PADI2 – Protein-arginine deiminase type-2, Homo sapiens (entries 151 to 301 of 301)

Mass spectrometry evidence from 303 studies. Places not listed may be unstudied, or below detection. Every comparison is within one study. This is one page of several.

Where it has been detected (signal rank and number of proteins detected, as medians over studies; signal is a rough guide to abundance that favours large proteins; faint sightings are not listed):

- endometrium [rank 2200 of 4000 (1 study)]
- BT-20 cells [rank 2800 of 6000 (2 studies, 1600 to 4000)]
- kidney [rank 2100 of 3200 (3 studies, 280 to 2700)]
- MCF10A cells [rank 3200 of 7300 (4 studies, 890 to 4200)]
- myoblasts (Homo sapiens with Zika virus) [rank 2200 of 3300 (1 study)]
- melanoma [rank 3000 of 6100 (2 studies, 2300 to 3600)]
- monocyte-derived macrophages [rank 2900 of 5700 (4 studies, 1800 to 3600)]
- MUTZ-3 cells [rank 2500 of 4200 (1 study)]
- JHOC-5 cells [rank 3200 of 6900 (2 studies, 730 to 5700)]
- A549-ACE2 cells [rank 2600 of 4300 (1 study)]
- peripheral blood AML blasts [rank 2900 of 5500 (1 study)]
- lung tumor [rank 3200 of 6600 (3 studies, 1300 to 4000)]
- kidney tubules [rank 2800 of 5000 (1 study)]
- cerebral organoids [rank 3200 of 6100 (1 study)]
- SKOV3-IP1 cells [rank 3300 of 6300 (1 study)]
- placenta barrier model [rank 3500 of 7200 (1 study)]
- peripheral blood leukemia cells [rank 3100 of 5600 (2 studies)]
- bronchoalveolar lavage fluid [rank 2800 of 4600 (1 study)]
- KURAMOCHI cells [rank 3000 of 5100 (1 study)]
- pancreatic tumor [rank 3900 of 8200 (2 studies, 2700 to 5000)]
- BT-549 cells [rank 3000 of 4800 (1 study)]
- liver [rank 3400 of 6300 (2 studies, 2300 to 4500)]
- T47D cells [rank 3200 of 5600 (1 study)]
- bone marrow plasma cells [rank 3400 of 5900 (1 study)]
- dermal fibroblasts [rank 3300 of 5700 (1 study)]
- low-grade serous ovarian carcinoma cell lines [rank 3300 of 5500 (1 study)]
- MDA-MB-231-LM2 cells [rank 3300 of 5600 (1 study)]
- kidney cortex [rank 3600 of 6200 (1 study)]
- AML blasts [rank 3300 of 5000 (1 study)]
- SUM159PT cells [rank 3500 of 5600 (1 study)]
- renal proximal tubular epithelial cells (Homo sapiens with BK polyomavirus) [rank 4000 of 7500 (1 study)]
- renal proximal tubular epithelial cells [rank 4100 of 7500 (1 study)]
- metastatic pancreatic ductal adenocarcinoma tumor [rank 4100 of 7000 (1 study)]
- HT-29 cells [rank 4800 of 9400 (2 studies, 4500 to 5100)]
- Calu-3 cells (Homo sapiens with Severe acute respiratory syndrome coronavirus 2) [rank 4500 of 7400 (1 study)]
- microglia [rank 4500 of 7200 (1 study)]
- AML cells [rank 4200 of 6000 (1 study)]
- LS180 cells [rank 5700 of 11000 (1 study)]
- jejunal enteroids [rank 4600 of 6700 (1 study)]
- ovarian tumor [rank 5000 of 7300 (1 study)]
- MIA PaCa-2 cells [rank 5500 of 8600 (1 study)]
- SW1463 cells [rank 5600 of 8600 (1 study)]
- mobilized peripheral blood CD34+ cells [rank 5500 of 8300 (1 study)]
- SK-MEL-28 cells [rank 6600 of 11000 (1 study)]

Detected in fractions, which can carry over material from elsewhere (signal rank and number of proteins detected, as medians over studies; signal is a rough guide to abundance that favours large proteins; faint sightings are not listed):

- spinal cord, synaptoneurosomes [rank 59 of 5500 (1 study)]
- retina, lysis buffer extract [rank 54 of 4400 (1 study)]
- retina, RIPA buffer extract [rank 58 of 4600 (1 study)]
- brain white matter, myelin [rank 66 of 4600 (1 study)]
- cerebrospinal fluid, extracellular vesicles [rank 57 of 470 (1 study)]
- spinal cord, insoluble fraction [rank 85 of 690 (1 study)]
- neutrophils, cytosol [rank 150 of 1500 (1 study)]
- angular gyrus, Sarkosyl-soluble fraction [rank 250 of 4000 (1 study)]
- cingulate gyrus, sarkosyl-insoluble fraction [rank 160 of 1100 (1 study)]
- cerebral cortex, synaptoneurosomes [rank 380 of 5400 (1 study)]
- brain microvascular endothelial cells, culture medium [rank 250 of 1700 (1 study)]
- HUVEC, extracellular vesicles (Homo sapiens with Zika virus) [rank 160 of 660 (1 study)]
- white matter, extracellular vesicles [rank 440 of 3500 (1 study)]
- substantia nigra pars compacta, neuromelanin granules [rank 270 of 1200 (1 study)]
- Brodmann area 39 cortex, sarkosyl-insoluble fraction [rank 290 of 1200 (1 study)]
- brain, extracellular vesicles [rank 430 of 2400 (2 studies, 340 to 520)]
- cerebral cortex, microvessels [rank 700 of 6100 (1 study)]
- frontal cortex, high-speed pellet [rank 310 of 1100 (1 study)]
- substantia nigra, synaptosomes [rank 310 of 1100 (1 study)]
- MDA-MB-468 cells, culture medium [rank 480 of 2400 (1 study)]
- brain microvascular endothelial cells, extracellular vesicles [rank 390 of 1500 (1 study)]
- hippocampus, lysis buffer extract [rank 680 of 4300 (1 study)]
- frontal cortex, aggregate-depleted supernatant [rank 450 of 1500 (1 study)]
- cerebral cortex, sarkosyl-insoluble fraction [rank 520 of 1800 (1 study)]
- angular gyrus, sarkosyl-insoluble fraction [rank 1100 of 7500 (1 study)]
- substantia nigra, neuromelanin granules [rank 530 of 1800 (1 study)]
- frontal cortex, sarkosyl-insoluble fraction [rank 610 of 2100 (1 study)]
- hippocampus, RIPA buffer extract [rank 920 of 4200 (1 study)]

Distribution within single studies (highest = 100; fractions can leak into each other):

- breast cancer cell lines 100, bone cancer cell lines 30, large intestine cancer cell lines 27, esophagus cancer cell lines 21, down to upper aerodigestive tract cancer cell lines 11
- HCC1419 cells 100, HCC38 cells 29, HCC1143 cells 20, BT-20 cells 15, down to T47D cells 9
- HCC2157 cells 100, SUM185PE cells 61, MDA-MB-468 cells 41, HCC1937 cells 23, down to MDA-MB-453 cells 18
- Kupffer cells 100
- MDA-MB-415 cells 100, BT-20 cells 29, HCC1937 cells 3, MCF7 cells 2, down to T47D cells 1
- SKM-1 cells 100, MM1 cells 5, OCI-AML2 cells 2, Mono-Mac-6 cells 1
- COR-L24 cells 100, SU.86.86 cells 1
- stromal vascular fraction 100
- PANC-1 cells 100
- JHOC-5 cells 100, OVSAHO cells 28, KURAMOCHI cells 27, IGROV1 cells 6

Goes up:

- 7 days storage vs immediate processing, citrate tube [large extracellular vesicles isolated from blood plasma of healthy adults]: quantified only in Citrate 7 d (n=3)
- differentiated cells vs stem cells [differentiated epithelial cells of human colon organoids grown in vitro vs stem cells of human colon organoids grown in vitro]: 2.6× (n=3)
- goblet cells vs stem cells [goblet cells of human colon organoids grown in vitro vs stem cells of human colon organoids grown in vitro]: 1.8× (n=3)
- p62 knockdown vs control shRNA [cultured human cancer cells carrying mutant p53 R273H]: 2× (n=2)
- semantic dementia vs non-demented controls [laser-capture microdissected dentate gyrus of human hippocampus]: 1.8× (n=15)
- 5 µM clomiphene citrate (24 h) vs untreated [secretome of human fallopian tube secretory epithelial cells expanded in culture from tubal tissue]: 2.4× (n=3)
- cerebral amyloid angiopathy vs non-demented controls (Braak 0-3) [frontal cortex tissue homogenates from human donors]: 1.9× (n=5)
- ATG12 knockout vs wild type [human H9 embryonic stem cell-derived induced neurons at day 20 of differentiation]: 1.5× (n=4)
- basal-out suspension culture vs Matrigel culture, both in differentiation medium for 6 days [human jejunal enteroids derived from adult stem cells]: 6.8× (n=4)
- apical-out suspension culture vs Matrigel culture, both in differentiation medium for 6 days [human jejunal enteroids derived from adult stem cells]: 26× (n=4)
- differentiation day 2 (48 h) vs proliferating myoblasts (day -1) [immortalized human KM155C25 skeletal muscle satellite cells]: 1.9× (n=3)
- differentiation day 3 (72 h) vs proliferating myoblasts (day -1) [immortalized human KM155C25 skeletal muscle satellite cells]: 3.1× (n=3)
- differentiation day 4 (96 h) vs proliferating myoblasts (day -1) [immortalized human KM155C25 skeletal muscle satellite cells]: 5.1× (n=3)
- day 15 of differentiation vs day 0, wild type [human LUHMES cells differentiated towards neurons in culture]: quantified only in WT day 15 (n=3)
- co-culture with neural progenitor cells vs spheroids alone [human MCF-7 breast cancer cells FACS-sorted from 3D spheroids]: 1.8× (n=4)
- TA shRNA knockdown vs wild type (10 days) [human MKL-1 Merkel cell carcinoma cells]: 1.7× (n=3)
- CAF-induced MDSC vs immature dendritic cells [monocyte-derived myeloid cells from healthy human blood donors]: 3.4× (n=3)
- IGF1 supplementation vs none, day 5 of differentiation [primary human myotubes differentiated in culture from skeletal muscle myoblasts in serum-free medium]: 1.6× (n=4)
- IGF1 supplementation vs none, day 7 of differentiation [primary human myotubes differentiated in culture from skeletal muscle myoblasts in serum-free medium]: 2.6× (n=4)
- IGF1 supplementation vs none, day 8 of differentiation [primary human myotubes differentiated in culture from skeletal muscle myoblasts in serum-free medium]: 2.3× (n=4)
- IGF1 supplementation vs none, day 10 of differentiation [primary human myotubes differentiated in culture from skeletal muscle myoblasts in serum-free medium]: 2.2× (n=4)
- PAR2 agonist AC 264613 (100 µM, 3 h) vs untreated [neutrophil extracellular traps released by human blood neutrophils]: 5.3× (n=3)
- RMC-7977 (168 h) vs DMSO [human PANC-1 pancreatic cancer cells]: 4× (n=3)
- 2 days after wounding vs 1 day after wounding [full-thickness skin biopsies from leg wounds of healthy older adults]: 1.9× (n=14)
- 7 days after wounding vs 1 day after wounding [full-thickness skin biopsies from leg wounds of healthy older adults]: 1.4× (n=14)
- periprosthetic joint infection vs non-infectious arthroplasty failure [sonicate fluid from arthroplasty components removed at revision surgery from people]: 11× (n=24)
- acidic pH 6.4 vs pH 7.4, both in hypoxia [human SW1222 colorectal cancer cells]: 2.4× (n=3)
- semantic dementia vs non-demented controls [laser-microdissected grey matter of temporal cortex from human post-mortem brain]: 2.4× (n=22)
- early-onset Alzheimer's disease vs age-matched cognitively unimpaired younger controls [post-mortem middle temporal lobe grey matter from human donors]: 2.1× (n=11)
- late-onset Alzheimer's disease vs age-matched cognitively unimpaired older controls [post-mortem middle temporal lobe grey matter from human donors]: 1.7× (n=31)
- PMA-differentiated M0 macrophages vs undifferentiated THP-1 monocytes [PMA-differentiated human THP-1 macrophages vs human THP-1 cells]: 16× (n=3)
- TA shRNA knockdown vs no knockdown, both with doxycycline for 9 days [human WaGa Merkel cell carcinoma cells]: 2.4× (n=3)
- TA shRNA knockdown vs wild type (10 days) [human WaGa Merkel cell carcinoma cells]: 2.2× (n=3)

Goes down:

- doxycycline-induced EWSR1-FLI1 knockdown vs untreated [human A673 Ewing sarcoma cells with doxycycline-inducible EWSR1-FLI1 shRNA]: 1.9× (n=3)
- ulcerative colitis affected area vs control [ascending colon biopsies from pediatric patients]: 2.7× (n=30)
- ulipristal acetate (12 weeks) vs before treatment [laser-capture microdissected lobular epithelium and peri-lobular stroma from breast tissue of premenopausal women]: 1.7× (n=4)
- development group (neonates and infants) vs children and adults [brain microvessels isolated from post-mortem human cortex]: 9.9× (n=10)
- doxycycline-induced EWSR1-ERG knockdown vs untreated [human CHLA-25 Ewing sarcoma cells with doxycycline-inducible EWSR1-ERG shRNA]: 2× (n=3)
- colon tumour vs non-tumour mucosa [extracellular vesicles isolated from the interstitium of human colon tissue]: 3.1× (n=10)
- primary colorectal cancer tumour vs normal colon tissue [formalin-fixed paraffin-embedded tissue from colorectal cancer patients]: 4.1× (n=16)
- primary colorectal carcinoma vs normal adjacent mucosa [colon tissue of patients with metastatic colorectal cancer]: 4.9× (n=4)
- colorectal cancer tumor vs adjacent normal tissue [colon tissue from colorectal cancer patients]: 4× (n=45)
- inflamed Crohn's disease vs non-IBD control [colon mucosa from surgical resections of humans]: 3.8× (n=8)
- colorectal adenocarcinoma vs matched benign colonic mucosa [colorectal adenocarcinoma tissue of colorectal cancer patients vs colonic mucosa of colorectal cancer patients]: 4× (n=15)
- doxycycline-induced EWSR1-ERG knockdown vs untreated [human EW-3 Ewing sarcoma cells with doxycycline-inducible EWSR1-ERG shRNA]: 2.1× (n=3)
- doxycycline-induced EWSR1-FLI1 knockdown vs untreated [human EW-7 Ewing sarcoma cells with doxycycline-inducible EWSR1-FLI1 shRNA]: 2.3× (n=3)
- Crohn's disease vs healthy control [intestinal biopsies (ileum or colon) from newly diagnosed, treatment-naive patients and healthy controls]: 4.4× (n=67)
- hepatocellular carcinoma vs intrahepatic cholangiocarcinoma on normal liver [fresh-frozen tumour tissue from patients with liver or bile duct cancers]: 8.3× (n=6)
- liver metastasis vs normal adjacent colon mucosa [liver tissue of patients with metastatic colorectal cancer vs colon tissue of patients with metastatic colorectal cancer]: 8.7× (n=4)
- M1 macrophages vs monocytes [monocyte-derived myeloid cells from healthy human blood donors vs monocytes from healthy human blood donors]: 3.8× (n=3)
- M2 macrophages vs monocytes [monocyte-derived myeloid cells from healthy human blood donors vs monocytes from healthy human blood donors]: 5.7× (n=3)
- long-term estrogen deprivation vs parental regular medium [human MCF7 breast cancer cells]: 14× (n=3)
- day 10 vs day 1 of differentiation, without IGF1 [primary human myotubes differentiated in culture from skeletal muscle myoblasts in serum-free medium]: 1.9× (n=4)
- doxycycline-induced CDS2 knockout vs DMSO vehicle [human OMM2.5 uveal melanoma cells expressing Cas9 with a doxycycline-inducible CDS2 sgRNA]: 2.2× (n=3)
- 12 h after enzymatic dissociation vs undissociated monolayer [human induced pluripotent stem cell-derived retinal pigment epithelium monolayers]: 1.8× (n=3)
- 48 h after enzymatic dissociation vs undissociated monolayer [human induced pluripotent stem cell-derived retinal pigment epithelium monolayers]: 2.5× (n=3)
- 500 nM decitabine vs untreated [human SKOV3-IP1 ovarian cancer cells]: 1.9× (n=3)
- doxycycline-induced EWSR1-FLI1 knockdown vs untreated [human TC-32 Ewing sarcoma cells with doxycycline-inducible EWSR1-FLI1 shRNA]: 2.2× (n=3)
- M2-like polarization (IL-4 + IL-13) vs M0 macrophages [PMA-differentiated human THP-1 macrophages]: 2× (n=3)

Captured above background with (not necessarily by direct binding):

- nanoparticle set B enrichment vs no nanoparticles [human cerebrospinal fluid peptides in the flow-through of mixed-mode anion exchange glycopeptide enrichment]: quantified only in Nanoparticle B (n=2)

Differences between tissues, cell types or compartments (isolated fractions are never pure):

- late vs early endosomes, infected without amphotericin B [Homo sapiens A549 cells]: 1.7× higher (n=3)
- isolated cerebral vessels vs bulk cortical tissue [cortical brain tissue of healthy adult humans]: 4.1× lower (n=4)
- FOXJ1-positive vs FOXJ1-negative epithelium [laser-microdissected epithelial cells from human fallopian tube lesions and high-grade serous carcinoma]: 1.8× lower (n=25)
- HLE cells vs PH5CH hepatocytes [Homo sapiens]: 78× higher (n=3)
- KURAMOCHI vs CAOV3 cells [Homo sapiens]: 3.6× higher (n=6)
- low-density vs normal-density neutrophils, both from G-CSF-treated donors [Homo sapiens]: 2.3× lower (n=6)
- monocytes vs CD8+ T cells [Homo sapiens]: 2.3× higher (n=4)
- whole adipose tissue vs stromal vascular fraction [Homo sapiens]: 2.9× lower (n=7)
- white matter vs cortex in control brain [laser-microdissected formalin-fixed post-mortem human brain tissue]: 5.4× higher (n=3)